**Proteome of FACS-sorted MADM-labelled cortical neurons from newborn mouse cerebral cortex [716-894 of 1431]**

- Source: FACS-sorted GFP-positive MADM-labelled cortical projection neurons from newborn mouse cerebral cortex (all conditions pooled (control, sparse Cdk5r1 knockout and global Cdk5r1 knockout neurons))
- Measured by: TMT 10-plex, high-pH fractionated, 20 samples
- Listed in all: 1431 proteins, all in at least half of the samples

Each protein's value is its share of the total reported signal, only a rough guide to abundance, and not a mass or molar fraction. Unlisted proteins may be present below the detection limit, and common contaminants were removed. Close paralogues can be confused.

| gene | accession | protein | abundance (ppm) | seen in |
| --- | --- | --- | --- | --- |
| Ndufa2 | Q9CQ75 | NADH dehydrogenase [ubiquinone] 1 alpha subcomplex subunit 2 | 230 | 20/20 |
| Nes | Q6P5H2 | Nestin | 230 | 20/20 |
| Ehd1 | Q9WVK4 | EH domain-containing protein 1 | 230 | 20/20 |
| Clic4 | Q9QYB1 | Chloride intracellular channel protein 4 | 230 | 20/20 |
| Copa | Q8CIE6 | Coatomer subunit alpha | 230 | 20/20 |
| Pdcd6ip | Q9WU78 | Programmed cell death 6-interacting protein | 230 | 19/20 |
| Ube2m | P61082 | NEDD8-conjugating enzyme Ubc12 | 230 | 20/20 |
| Arpc2 | Q9CVB6 | Actin-related protein 2/3 complex subunit 2 | 230 | 20/20 |
| Cav1 | P49817 | Caveolin-1 | 230 | 20/20 |
| Usp14 | Q9JMA1 | Ubiquitin carboxyl-terminal hydrolase 14 | 230 | 16/20 |
| Hsd17b10 | O08756 | 3-hydroxyacyl-CoA dehydrogenase type-2 | 230 | 20/20 |
| Glo1 | Q9CPU0 | Lactoylglutathione lyase | 230 | 20/20 |
| Tfg | Q9Z1A1 | TFG protein | 230 | 20/20 |
| Ap2m1 | P84091 | AP-2 complex subunit mu | 230 | 20/20 |
| Ndufa5 | Q9CPP6 | NADH dehydrogenase [ubiquinone] 1 alpha subcomplex subunit 5 | 230 | 10/20 |
| Mlec | Q6ZQI3 | Malectin | 220 | 20/20 |
| Dut | Q9CQ43 | Deoxyuridine 5'-triphosphate nucleotidohydrolase | 220 | 20/20 |
| Tmed10 | Q9D1D4 | Transmembrane emp24 domain-containing protein 10 | 220 | 20/20 |
| Afdn | Q9QZQ1 | Afadin | 220 | 20/20 |
| Fv4 | P10404 | MLV-related proviral Env polyprotein | 220 | 20/20 |
| Nars1 | Q8BP47 | Asparagine--tRNA ligase, cytoplasmic | 220 | 20/20 |
| Cbx3 | P23198 | Chromobox protein homolog 3 | 220 | 20/20 |
| Dlst | Q9D2G2 | Dihydrolipoyllysine-residue succinyltransferase component of 2-oxoglutarate dehydrogenase complex, mitochondrial | 220 | 20/20 |
| Smap | Q9R0P4 | Small acidic protein | 220 | 20/20 |
| Ctcf | Q61164 | Transcriptional repressor CTCF | 220 | 20/20 |
| Bsg | P18572 | Basigin | 220 | 20/20 |
| Smarca4 | Q3TKT4 | SWI/SNF-related matrix-associated actin-dependent regulator of chromatin subfamily A member 4 | 220 | 20/20 |
| Aldh1l1 | Q8R0Y6 | Cytosolic 10-formyltetrahydrofolate dehydrogenase | 220 | 10/20 |
| Cbx1 | P83917 | Chromobox protein homolog 1 | 220 | 20/20 |
| Nup205 | A0A0J9YUD5 | Nucleoporin 205 | 220 | 20/20 |
| Por | P37040 | NADPH--cytochrome P450 reductase | 220 | 20/20 |
| Cisd1 | Q91WS0 | CDGSH iron-sulfur domain-containing protein 1 | 220 | 20/20 |
| Nampt | Q99KQ4 | Nicotinamide phosphoribosyltransferase | 220 | 20/20 |
| Eif3i | Q9QZD9 | Eukaryotic translation initiation factor 3 subunit I | 220 | 20/20 |
| Asrgl1 | Q8C0M9 | Isoaspartyl peptidase/L-asparaginase | 210 | 20/20 |
| Cab39/Cab39l | Q06138 | Calcium-binding protein 39 | 210 | 10/20 |
| Stxbp1 | O08599 | Syntaxin-binding protein 1 | 210 | 20/20 |
| Gprin1 | Q3UNH4 | G protein-regulated inducer of neurite outgrowth 1 | 210 | 20/20 |
| Lamp1 | P11438 | Lysosome-associated membrane glycoprotein 1 | 210 | 20/20 |
| Camk2b | P28652 | Calcium/calmodulin-dependent protein kinase type II subunit beta | 210 | 20/20 |
| Clic1 | Q9Z1Q5 | Chloride intracellular channel protein 1 | 210 | 20/20 |
| Huwe1 | Q7TMY8 | E3 ubiquitin-protein ligase HUWE1 | 210 | 20/20 |
| Nqo1 | Q64669 | NAD(P)H dehydrogenase [quinone] 1 | 210 | 20/20 |
| Scp2 | P32020 | Sterol carrier protein 2 | 210 | 20/20 |
| Sec22b | O08547 | Vesicle-trafficking protein SEC22b | 210 | 20/20 |
| Psmd4 | O35226 | 26S proteasome non-ATPase regulatory subunit 4 | 210 | 20/20 |
| G3bp1 | P97855 | Ras GTPase-activating protein-binding protein 1 | 210 | 20/20 |
| Supt5h | O55201 | Transcription elongation factor SPT5 | 210 | 20/20 |
| Hsd17b12 | O70503 | Very-long-chain 3-oxoacyl-CoA reductase | 210 | 20/20 |
| Nsun2 | Q1HFZ0 | RNA cytosine C(5)-methyltransferase NSUN2 | 210 | 20/20 |
| Prpf40a/Prpf40b | Q9R1C7 | Pre-mRNA-processing factor 40 homolog A | 210 | 10/20 |
| Vps29 | Q9QZ88 | Vacuolar protein sorting-associated protein 29 | 210 | 20/20 |
| Hdac1 | O09106 | Histone deacetylase 1 | 210 | 20/20 |
| Prdx5 | P99029 | Peroxiredoxin-5, mitochondrial | 210 | 20/20 |
| Rpl10/Rpl10l | Q6ZWV3 | Large ribosomal subunit protein uL16 | 210 | 20/20 |
| Dhfr | P00375 | Dihydrofolate reductase | 210 | 20/20 |
| Cavin2 | Q63918 | Caveolae-associated protein 2 | 210 | 20/20 |
| Cars1 | Q9ER72 | Cysteine--tRNA ligase, cytoplasmic | 210 | 20/20 |
| Hspa4l | P48722 | Heat shock 70 kDa protein 4L | 200 | 10/20 |
| Cggbp1 | Q8BHG9 | CGG triplet repeat-binding protein 1 | 200 | 20/20 |
| Ecpas | Q6PDI5 | Proteasome adapter and scaffold protein ECM29 | 200 | 20/20 |
| Csnk1a1 | Q8BK63 | Casein kinase I isoform alpha | 200 | 20/20 |
| Gdap1l1 | Q8VE33 | Ganglioside-induced differentiation-associated protein 1-like 1 | 200 | 20/20 |
| Tcerg1 | Q8CGF7 | Transcription elongation regulator 1 | 200 | 20/20 |
| Dctn1 | O08788 | Dynactin subunit 1 | 200 | 10/20 |
| Pitrm1 | Q8K411 | Presequence protease, mitochondrial | 200 | 20/20 |
| Fmr1 | P35922 | Fragile X messenger ribonucleoprotein 1 | 200 | 20/20 |
| Rps26 | P62855 | Small ribosomal subunit protein eS26 | 200 | 20/20 |
| Tagln2 | Q9WVA4 | Transgelin-2 | 200 | 20/20 |
| Pou3f2/Pou3f3/Pou3f4/… | P31360 | POU domain, class 3, transcription factor 2 | 200 | 20/20 |
| Sec23ip | Q6NZC7 | SEC23-interacting protein | 200 | 20/20 |
| Vps4b/Vps4a | P46467 | Vacuolar protein sorting-associated protein 4B | 200 | 10/20 |
| Akap8 | Q9DBR0 | A-kinase anchor protein 8 | 200 | 20/20 |
| Tfrc | Q62351 | Transferrin receptor protein 1 | 200 | 20/20 |
| Foxg1/Foxj1/Foxn3/… | Q60987 | Forkhead box protein G1 | 200 | 20/20 |
| Tmed2 | Q9R0Q3 | Transmembrane emp24 domain-containing protein 2 | 200 | 20/20 |
| Cops2 | P61202 | COP9 signalosome complex subunit 2 | 200 | 10/20 |
| Sh3bgrl | Q9JJU8 | Adapter Sh3bgrl | 200 | 20/20 |
| Snx12 | O70493 | Sorting nexin-12 | 200 | 20/20 |
| Prpf4 | Q9DAW6 | U4/U6 small nuclear ribonucleoprotein Prp4 | 200 | 20/20 |
| Hnrnpll | Q921F4 | Heterogeneous nuclear ribonucleoprotein L-like | 200 | 20/20 |
| Mtpn | P62774 | Myotrophin | 200 | 20/20 |
| Tial1 | P70318 | Nucleolysin TIAR | 200 | 20/20 |
| Rps14 | P62264 | Small ribosomal subunit protein uS11 | 200 | 20/20 |
| Vbp1 | P61759 | Prefoldin subunit 3 | 200 | 20/20 |
| Rbm4 | Q8C7Q4 | RNA-binding protein 4 | 200 | 20/20 |
| Cyrib | Q921M7 | CYFIP-related Rac1 interactor B | 200 | 20/20 |
| Atp6v1a | P50516 | V-type proton ATPase catalytic subunit A | 190 | 20/20 |
| Pnp | P23492 | Purine nucleoside phosphorylase | 190 | 20/20 |
| Phf6 | Q9D4J7 | PHD finger protein 6 | 190 | 10/20 |
| Ndufb10 | Q9DCS9 | NADH dehydrogenase [ubiquinone] 1 beta subcomplex subunit 10 | 190 | 20/20 |
| Polr2a | P08775 | DNA-directed RNA polymerase II subunit RPB1 | 190 | 20/20 |
| Pfdn5 | Q9WU28 | Prefoldin subunit 5 | 190 | 20/20 |
| Ncam1 | P13595 | Neural cell adhesion molecule 1 | 190 | 19/20 |
| Hgs | Q99LI8 | Hepatocyte growth factor-regulated tyrosine kinase substrate | 190 | 20/20 |
| Pdha1 | P35486 | Pyruvate dehydrogenase E1 component subunit alpha, somatic form, mitochondrial | 190 | 20/20 |
| Smchd1 | Q6P5D8 | Structural maintenance of chromosomes flexible hinge domain-containing protein 1 | 190 | 10/20 |
| Sfxn1 | Q99JR1 | Sideroflexin-1 | 190 | 20/20 |
| Ahsa1 | Q8BK64 | Activator of 90 kDa heat shock protein ATPase homolog 1 | 190 | 20/20 |
| Cops4 | O88544 | COP9 signalosome complex subunit 4 | 190 | 20/20 |
| Sgta | Q8BJU0 | Small glutamine-rich tetratricopeptide repeat-containing protein alpha | 190 | 20/20 |
| Arid1a | A2BH40 | AT-rich interactive domain-containing protein 1A | 190 | 20/20 |
| Ilkap | Q8R0F6 | Integrin-linked kinase-associated serine/threonine phosphatase 2C | 190 | 20/20 |
| Bpnt2 | Q80V26 | Golgi-resident adenosine 3',5'-bisphosphate 3'-phosphatase | 190 | 20/20 |
| Vapb | Q9QY76 | Vesicle-associated membrane protein-associated protein B | 190 | 20/20 |
| Myo5a | Q99104 | Unconventional myosin-Va | 190 | 20/20 |
| Abcf2 | Q99LE6 | ATP-binding cassette sub-family F member 2 | 190 | 20/20 |
| Arhgap1 | Q5FWK3 | Rho GTPase-activating protein 1 | 190 | 20/20 |
| Etf1 | Q8BWY3 | Eukaryotic peptide chain release factor subunit 1 | 190 | 20/20 |
| Ppm1g | Q61074 | Protein phosphatase 1G | 190 | 20/20 |
| Rab5a | Q9CQD1 | Ras-related protein Rab-5A | 190 | 20/20 |
| Stag1 | Q9D3E6 | Cohesin subunit SA-1 | 190 | 10/20 |
| Pdhx | Q8BKZ9 | Pyruvate dehydrogenase protein X component, mitochondrial | 190 | 10/20 |
| Bzw2 | Q91VK1 | eIF5-mimic protein 1 | 180 | 20/20 |
| Snrnp70 | Q62376 | U1 small nuclear ribonucleoprotein 70 kDa | 180 | 20/20 |
| Psmd5 | Q8BJY1 | 26S proteasome non-ATPase regulatory subunit 5 | 180 | 20/20 |
| Rbm8a | Q9CWZ3 | RNA-binding protein 8A | 180 | 20/20 |
| Eif4h | Q9WUK2 | Eukaryotic translation initiation factor 4H | 180 | 20/20 |
| Hnrnph3 | D3Z3N4 | Heterogeneous nuclear ribonucleoprotein H3 | 180 | 20/20 |
| Sec61a1/Sec61a2 | P61620 | Protein transport protein Sec61 subunit alpha isoform 1 | 180 | 20/20 |
| Pfdn2 | O70591 | Prefoldin subunit 2 | 180 | 20/20 |
| Pacsin2 | Q9WVE8 | Protein kinase C and casein kinase substrate in neurons protein 2 | 180 | 20/20 |
| Macf1 | Q9QXZ0 | Microtubule-actin cross-linking factor 1, isoforms 1/2/3/4 | 180 | 20/20 |
| Cntrl | A2AL36 | Centriolin | 180 | 10/20 |
| Arglu1 | Q3UL36 | Arginine and glutamate-rich protein 1 | 180 | 20/20 |
| Rbm17 | Q8JZX4 | Splicing factor 45 | 180 | 20/20 |
| Sugt1 | Q9CX34 | Protein SGT1 homolog | 180 | 20/20 |
| Ociad1 | Q9CRD0 | OCIA domain-containing protein 1 | 180 | 10/20 |
| Ppp1cc/Ppp1cb/Ppp1ca | P63087 | Serine/threonine-protein phosphatase PP1-gamma catalytic subunit | 180 | 20/20 |
| Ap1g1 | P22892 | AP-1 complex subunit gamma-1 | 180 | 20/20 |
| Wbp11 | Q923D5 | WW domain-binding protein 11 | 180 | 20/20 |
| Myl6 | Q60605 | Myosin light polypeptide 6 | 180 | 20/20 |
| Prpf31 | Q8CCF0 | U4/U6 small nuclear ribonucleoprotein Prp31 | 180 | 20/20 |
| Ddx23 | D3Z0M9 | Probable ATP-dependent RNA helicase DDX23 | 180 | 19/20 |
| Macroh2a1 | Q9QZQ8 | Core histone macro-H2A.1 | 180 | 20/20 |
| Ppih | Q9D868 | Peptidyl-prolyl cis-trans isomerase H | 180 | 20/20 |
| Tsg101 | Q61187 | Tumor susceptibility gene 101 protein | 180 | 20/20 |
| Eef1d | P57776 | Elongation factor 1-delta | 180 | 20/20 |
| Magohb/Magoh | Q9CQL1 | Protein mago nashi homolog 2 | 180 | 20/20 |
| Gtf3c4 | Q8BMQ2 | General transcription factor 3C polypeptide 4 | 180 | 20/20 |
| Fads2 | Q9Z0R9 | Acyl-CoA 6-desaturase | 180 | 20/20 |
| Cwc15 | Q9JHS9 | Spliceosome-associated protein CWC15 homolog | 180 | 20/20 |
| Stat1 | P42225 | Signal transducer and activator of transcription 1 | 170 | 20/20 |
| Ppp3ca/Ppp3cb | P63328 | Protein phosphatase 3 catalytic subunit alpha | 170 | 20/20 |
| Ftl1 | P29391 | Ferritin light chain 1 | 170 | 10/20 |
| Ago1 | Q8CJG1 | Protein argonaute-1 | 170 | 19/20 |
| Ak1 | Q9R0Y5 | Adenylate kinase isoenzyme 1 | 170 | 20/20 |
| Coro1b | Q9WUM3 | Coronin-1B | 170 | 20/20 |
| Tpp2 | Q64514 | Tripeptidyl-peptidase 2 | 170 | 20/20 |
| Tra2b | P62996 | Transformer-2 protein homolog beta | 170 | 20/20 |
| Rpl30 | P62889 | Large ribosomal subunit protein eL30 | 170 | 18/20 |
| Ssr4 | Q62186 | Translocon-associated protein subunit delta | 170 | 20/20 |
| Snw1 | Q9CSN1 | SNW domain-containing protein 1 | 170 | 20/20 |
| Cd44 | P15379 | CD44 antigen | 170 | 20/20 |
| Dis3 | Q9CSH3 | Exosome complex exonuclease RRP44 | 170 | 20/20 |
| Dhx36 | Q8VHK9 | ATP-dependent DNA/RNA helicase DHX36 | 170 | 20/20 |
| Papss1 | Q60967 | Bifunctional 3'-phosphoadenosine 5'-phosphosulfate synthase 1 | 170 | 20/20 |
| Dnm1l | Q8K1M6 | Dynamin-1-like protein | 160 | 20/20 |
| Psmd6 | Q99JI4 | 26S proteasome non-ATPase regulatory subunit 6 | 160 | 20/20 |
| Rcc1 | Q8VE37 | Regulator of chromosome condensation | 160 | 20/20 |
| Atp6v1e1 | P50518 | V-type proton ATPase subunit E 1 | 160 | 20/20 |
| Ddx19a | Q61655 | ATP-dependent RNA helicase DDX19A | 160 | 20/20 |
| Sart3 | Q9JLI8 | Spliceosome associated factor 3, U4/U6 recycling protein | 160 | 19/20 |
| Add2 | Q9QYB8 | Beta-adducin | 160 | 20/20 |
| Impa1 | O55023 | Inositol monophosphatase 1 | 160 | 20/20 |
| Ccar1 | Q8CH18 | Cell division cycle and apoptosis regulator protein 1 | 160 | 20/20 |
| Iap | P03975 | IgE-binding protein | 160 | 20/20 |
| Nnt | Q61941 | NAD(P) transhydrogenase, mitochondrial | 160 | 20/20 |
| Lyar | Q08288 | Cell growth-regulating nucleolar protein | 160 | 20/20 |
| Sh3glb1/Sh3glb2 | Q9JK48 | Endophilin-B1 | 160 | 20/20 |
| Ufm1 | P61961 | Ubiquitin-fold modifier 1 | 160 | 20/20 |
| Gtf2f2 | Q8R0A0 | General transcription factor IIF subunit 2 | 160 | 20/20 |
| Anxa7 | Q07076 | Annexin A7 | 160 | 19/20 |
| Txnl1 | Q8CDN6 | Thioredoxin-like protein 1 | 160 | 20/20 |
| Nptn | P97300 | Neuroplastin | 160 | 20/20 |
| Bgn/Dcn | P28653 | Biglycan | 160 | 20/20 |
| Rap1b/Rap1a | Q99JI6 | Ras-related protein Rap-1b | 160 | 10/20 |
| Pfas | Q5SUR0 | Phosphoribosylformylglycinamidine synthase | 160 | 20/20 |
| Tsc22d1/Tsc22d2 | P62500 | TSC22 domain family protein 1 | 160 | 20/20 |